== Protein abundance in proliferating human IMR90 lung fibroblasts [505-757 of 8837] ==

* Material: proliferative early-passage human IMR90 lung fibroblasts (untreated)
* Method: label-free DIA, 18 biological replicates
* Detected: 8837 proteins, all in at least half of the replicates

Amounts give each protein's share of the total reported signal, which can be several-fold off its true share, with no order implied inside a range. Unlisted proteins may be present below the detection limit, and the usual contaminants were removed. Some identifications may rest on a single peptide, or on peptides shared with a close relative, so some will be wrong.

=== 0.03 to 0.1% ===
symbol	protein_name
ACACA	Acetyl-CoA carboxylase 1
ACAT1	Acetyl-CoA acetyltransferase, mitochondrial
ACAT2	Acetyl-CoA acetyltransferase, cytosolic
ACOT7	Cytosolic acyl coenzyme A thioester hydrolase
ACP1	Low molecular weight phosphotyrosine protein phosphatase
ADH5	Alcohol dehydrogenase class-3
ALDH18A1	Delta-1-pyrroline-5-carboxylate synthase
ARHGAP1	Rho GTPase-activating protein 1
ARL1	ADP-ribosylation factor-like protein 1
ARPC1B	Actin-related protein 2/3 complex subunit 1B
ATP1A1	Sodium/potassium-transporting ATPase subunit alpha-1
ATP1B3	Sodium/potassium-transporting ATPase subunit beta-3
ATP5F1C	ATP synthase F(1) complex subunit gamma, mitochondrial
ATP5IF1	ATPase inhibitor, mitochondrial
BSG	Basigin
CAND1	Cullin-associated NEDD8-dissociated protein 1
CAPRIN1	Caprin-1
CAPZA2	F-actin-capping protein subunit alpha-2
CLTA	Clathrin light chain A
CSDE1	Cold shock domain-containing protein E1
CTPS1	CTP synthase 1
DDX21	Nucleolar RNA helicase 2
DHX15	ATP-dependent RNA helicase DHX15
DNAJC3	DnaJ homolog subfamily C member 3
DUT	Deoxyuridine 5'-triphosphate nucleotidohydrolase, mitochondrial
EIF3K	Eukaryotic translation initiation factor 3 subunit K
EIF3L	Eukaryotic translation initiation factor 3 subunit L
EIF4A3	Eukaryotic initiation factor 4A-III
ELOB	Elongin-B
FBL	rRNA 2'-O-methyltransferase fibrillarin
FERMT2	Fermitin family homolog 2
FH	Fumarate hydratase, mitochondrial
GDI1	Rab GDP dissociation inhibitor alpha
GFPT1	Glutamine--fructose-6-phosphate aminotransferase [isomerizing] 1
GNAI2	Guanine nucleotide-binding protein G(i) subunit alpha-2
GRSF1	G-rich sequence factor 1
HINT1	Adenosine 5'-monophosphoramidase HINT1
HK1	Hexokinase-1
HNRNPUL1	Heterogeneous nuclear ribonucleoprotein U-like protein 1
HYOU1	Hypoxia up-regulated protein 1
IARS1	Isoleucine--tRNA ligase, cytoplasmic
IDH1	Isocitrate dehydrogenase [NADP] cytoplasmic
LMO7	LIM domain only protein 7
MACROH2A1	Core histone macro-H2A.1
MTPN	Myotrophin
MYL9	Myosin regulatory light polypeptide 9
NOC3L	Nucleolar complex protein 3 homolog
OAT	Ornithine aminotransferase, mitochondrial
PABPC4	Polyadenylate-binding protein 4
PDCD6IP	Programmed cell death 6-interacting protein
PPA1	Inorganic pyrophosphatase
PRAF2	PRA1 family protein 2
PRKAR1A	cAMP-dependent protein kinase type I-alpha regulatory subunit
PRKDC	DNA-dependent protein kinase catalytic subunit
PSMB1	Proteasome subunit beta type-1
PSMB7	Proteasome subunit beta type-7
PSMC6	26S proteasome regulatory subunit 10B
PSMD11	26S proteasome non-ATPase regulatory subunit 11
PSMD14	26S proteasome non-ATPase regulatory subunit 14
PSMD6	26S proteasome non-ATPase regulatory subunit 6
PYGB	Glycogen phosphorylase, brain form
QARS1	Glutamine--tRNA ligase
RAB14	Ras-related protein Rab-14
RAI14	Ankycorbin
RARS1	Arginine--tRNA ligase, cytoplasmic
RPS21	Small ribosomal subunit protein eS21
SAR1A	Small COPII coat GTPase SAR1A
SEPTIN11	Septin-11
SET	Protein SET
SGPL1	Sphingosine-1-phosphate lyase 1
SLIRP	SRA stem-loop-interacting RNA-binding protein, mitochondrial
SMS	Spermine synthase
SPTAN1	Spectrin alpha chain, non-erythrocytic 1
SPTBN1	Spectrin beta chain, non-erythrocytic 1
SRP14	Signal recognition particle 14 kDa protein
SRSF10	Serine/arginine-rich splicing factor 10
SRSF2	Serine/arginine-rich splicing factor 2
SSB	Lupus La protein
SUB1	Activated RNA polymerase II transcriptional coactivator p15
TARS1	Threonine--tRNA ligase 1, cytoplasmic
TFG	Protein TFG
TMCO1	Calcium load-activated calcium channel
TMED9	Transmembrane emp24 domain-containing protein 9
TMEM109	Voltage-gated monoatomic cation channel TMEM109
TMPO	
TPD52L2	Tumor protein D54
TRA2B	Transformer-2 protein homolog beta
TRIM28	Transcription intermediary factor 1-beta
U2AF2	Splicing factor U2AF 65 kDa subunit
UNC45A	Protein unc-45 homolog A
XPO1	Exportin-1

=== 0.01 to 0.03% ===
symbol	description
ABCD3	ATP-binding cassette sub-family D member 3
ACADVL	Very long-chain specific acyl-CoA dehydrogenase, mitochondrial
ACO1	Cytoplasmic aconitate hydratase
AHSA1	Activator of 90 kDa heat shock protein ATPase homolog 1
AK1	Adenylate kinase isoenzyme 1
AKR1A1	Aldo-keto reductase family 1 member A1
ALCAM	CD166 antigen
ALDH9A1	4-trimethylaminobutyraldehyde dehydrogenase
AP2A1	AP-2 complex subunit alpha-1
AP2S1	AP-2 complex subunit sigma
APEX1	DNA repair nuclease/redox regulator APEX1
ARHGAP12	Rho GTPase-activating protein 12
ARL3	ADP-ribosylation factor-like protein 3
ARL6IP5	PRA1 family protein 3
ARPC1A	Actin-related protein 2/3 complex subunit 1A
ATL3	Atlastin-3
ATP2A2	Sarcoplasmic/endoplasmic reticulum calcium ATPase 2
ATP2B4	Plasma membrane calcium-transporting ATPase 4
ATP5PB	ATP synthase peripheral stalk subunit b, mitochondrial
ATP6V1A	V-type proton ATPase catalytic subunit A
BZW1	eIF5-mimic protein 2
C3	Complement C3
CAMK2D	Calcium/calmodulin-dependent protein kinase type II subunit delta
CAPN1	Calpain-1 catalytic subunit
CARHSP1	Calcium-regulated heat-stable protein 1
CFL2	Cofilin-2
CKB	Creatine kinase B-type
CLDN11	Claudin-11
CLIP2	CAP-Gly domain-containing linker protein 2
CLUH	Clustered mitochondria protein homolog
CORO1B	Coronin-1B
COX5B	Cytochrome c oxidase subunit 5B, mitochondrial
CPNE1	Copine-1
CPNE3	Copine-3
CRTAP	Cartilage-associated protein
CTNNA1	Catenin alpha-1
DAD1	Dolichyl-diphosphooligosaccharide--protein glycosyltransferase subunit DAD1
DARS1	Aspartate--tRNA ligase, cytoplasmic
DCTN2	Dynactin subunit 2
DDB1	DNA damage-binding protein 1
DDX1	ATP-dependent RNA helicase DDX1
DECR1	2,4-dienoyl-CoA reductase [(3E)-enoyl-CoA-producing], mitochondrial
DLST	Dihydrolipoyllysine-residue succinyltransferase component of 2-oxoglutarate dehydrogenase complex, mitochondrial
ECI1	Enoyl-CoA delta isomerase 1, mitochondrial
EFTUD2	116 kDa U5 small nuclear ribonucleoprotein component
EIF3D	Eukaryotic translation initiation factor 3 subunit D
EIF3G	Eukaryotic translation initiation factor 3 subunit G
EIF3M	Eukaryotic translation initiation factor 3 subunit M
EIF4B	Eukaryotic translation initiation factor 4B
EIF4E	Eukaryotic translation initiation factor 4E
EIF5	Eukaryotic translation initiation factor 5
EIF6	Eukaryotic translation initiation factor 6
EPRS1	Bifunctional glutamate/proline--tRNA ligase
ETFA	Electron transfer flavoprotein subunit alpha, mitochondrial
FAM114A1	Protein NOXP20
FHL2	Four and a half LIM domains protein 2
FTH1	Ferritin heavy chain
GGH	Gamma-glutamyl hydrolase
GLOD4	Glyoxalase domain-containing protein 4
GLRX3	Glutaredoxin-3
GPX8	Probable glutathione peroxidase 8
GSPT1	Eukaryotic peptide chain release factor GTP-binding subunit ERF3A
GSR	Glutathione reductase, mitochondrial
H1-10	Histone H1.10
HADHB	Trifunctional enzyme subunit beta, mitochondrial
HINT2	Adenosine 5'-monophosphoramidase HINT2
HM13	Signal peptide peptidase
IDH2	Isocitrate dehydrogenase [NADP], mitochondrial
IGF2BP1	Insulin-like growth factor 2 mRNA-binding protein 1
IGF2BP3	Insulin-like growth factor 2 mRNA-binding protein 3
IKBIP	Inhibitor of nuclear factor kappa-B kinase-interacting protein
ILK	Scaffold protein ILK
ITGA3	Integrin alpha-3
ITGA5	Integrin alpha-5
KARS1	Lysine--tRNA ligase
LARP1	La-related protein 1
LMAN1	Protein ERGIC-53
LMAN2	Vesicular integral-membrane protein VIP36
LMNB2	Lamin-B2
LONP1	Lon protease homolog, mitochondrial
LOX	Protein-lysine 6-oxidase
LRPPRC	Leucine-rich PPR motif-containing protein, mitochondrial
MCM5	DNA replication licensing factor MCM5
MCM7	DNA replication licensing factor MCM7
MFGE8	Lactadherin
MMP14	Matrix metalloproteinase-14
MRPL37	Large ribosomal subunit protein mL37
MT-ATP6	ATP synthase F(0) complex subunit a
MTCH2	Mitochondrial carrier homolog 2
NAGK	N-acetyl-D-glucosamine kinase
NAP1L4	Nucleosome assembly protein 1-like 4
NCEH1	Neutral cholesterol ester hydrolase 1
NEMF	Ribosome quality control complex subunit NEMF
NPTN	Neuroplastin
NUDC	Nuclear migration protein nudC
NUDT21	Cleavage and polyadenylation specificity factor subunit 5
OLA1	Obg-like ATPase 1
OTUB1	Ubiquitin thioesterase OTUB1
P3H2	Prolyl 3-hydroxylase 2
P4HA1	Prolyl 4-hydroxylase subunit alpha-1
PAPSS2	Bifunctional 3'-phosphoadenosine 5'-phosphosulfate synthase 2
PARP1	Poly [ADP-ribose] polymerase 1
PGLS	6-phosphogluconolactonase
PGM3	Phosphoacetylglucosamine mutase
PLOD1	Procollagen-lysine,2-oxoglutarate 5-dioxygenase 1
PLP2	Proteolipid protein 2
PPIC	Peptidyl-prolyl cis-trans isomerase C
PPP1CA	Serine/threonine-protein phosphatase PP1-alpha catalytic subunit
PREP	Prolyl endopeptidase
PRPF8	Pre-mRNA-processing-splicing factor 8
PSMA2	Proteasome subunit alpha type-2
PSMC4	26S proteasome regulatory subunit 6B
PSMD1	26S proteasome non-ATPase regulatory subunit 1
PSMD12	26S proteasome non-ATPase regulatory subunit 12
PSMD3	26S proteasome non-ATPase regulatory subunit 3
PSME3	Proteasome activator complex subunit 3
PTMA	Prothymosin alpha
RAB10	Ras-related protein Rab-10
RAB18	Ras-related protein Rab-18
RAD23B	UV excision repair protein RAD23 homolog B
RBM39	RNA-binding protein 39
RDX	Radixin
RECQL	ATP-dependent DNA helicase Q1
RHEB	GTP-binding protein Rheb
ROCK2	Rho-associated protein kinase 2
RPS27L	Ribosomal protein eS27-like
RTCB	RNA-splicing ligase RtcB homolog
RTN3	Reticulon-3
RUVBL1	RuvB-like 1
RUVBL2	RuvB-like 2
SAP18	Histone deacetylase complex subunit SAP18
SCRN1	Secernin-1
SEC11A	Signal peptidase complex catalytic subunit SEC11A
SEC13	Protein SEC13 homolog
SEPTIN7	Septin-7
SERPINE1	Plasminogen activator inhibitor 1
SF3B1	Splicing factor 3B subunit 1
SLC16A3	Monocarboxylate transporter 4
SLC2A1	Solute carrier family 2, facilitated glucose transporter member 1
SNX3	Sorting nexin-3
SQSTM1	Sequestosome-1
SRSF6	Serine/arginine-rich splicing factor 6
SSBP1	Single-stranded DNA-binding protein, mitochondrial
SSRP1	FACT complex subunit SSRP1
STOM	Stomatin
STRAP	Serine-threonine kinase receptor-associated protein
SUMO2	Small ubiquitin-related modifier 2
TM4SF1	Transmembrane 4 L6 family member 1
TMED2	Transmembrane emp24 domain-containing protein 2
TNPO1	Transportin-1
TXNL1	Thioredoxin-like protein 1
U2AF1	Splicing factor U2AF 35 kDa subunit
UGP2	UTP--glucose-1-phosphate uridylyltransferase
UHRF1	E3 ubiquitin-protein ligase UHRF1
USO1	General vesicular transport factor p115
USP5	Ubiquitin carboxyl-terminal hydrolase 5
VASP	Vasodilator-stimulated phosphoprotein
VDAC3	Non-selective voltage-gated ion channel VDAC3
VPS29	Vacuolar protein sorting-associated protein 29
VPS4B	Vacuolar protein sorting-associated protein 4B
WARS1	Tryptophan--tRNA ligase, cytoplasmic
YARS1	Tyrosine--tRNA ligase, cytoplasmic